**Mus musculus P01674 (Ig kappa chain V-III region PC 2154)**

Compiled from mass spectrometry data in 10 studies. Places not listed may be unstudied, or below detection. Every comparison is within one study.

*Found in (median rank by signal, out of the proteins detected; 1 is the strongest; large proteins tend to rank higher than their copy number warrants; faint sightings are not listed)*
- ascites — rank 110 of 1500 (2 studies, 59 to 170)
- blood plasma — rank 240 of 630 (6 studies, 98 to 650)
- urine — rank 1300 of 2000 (1 study)

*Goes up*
- homozygous R349P desmin knock-in vs wild type, type IIa fibers — laser-microdissected type IIa fibers of soleus and tibialis anterior muscle from mice — 1.7× (n=3)